## MEP1B – Meprin A subunit in Sus scrofa

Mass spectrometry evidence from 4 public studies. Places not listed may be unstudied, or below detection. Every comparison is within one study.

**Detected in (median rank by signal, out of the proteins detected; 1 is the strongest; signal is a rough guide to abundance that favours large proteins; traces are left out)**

  ileal contents: #21 of 270 (1 study)
  endometrium: #910 of 5100 (1 study)
  jejunum: #1100 of 3500 (1 study)
  jejunum: #770 of 1300 (1 study)

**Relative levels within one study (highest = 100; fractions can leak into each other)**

  jejunum 100, proximal colon 58, distal colon 53

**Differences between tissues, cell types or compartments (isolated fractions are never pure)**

  gastrointestinal mucus of adult pig; jejunum vs proximal colon: 1.7-fold higher (n=3)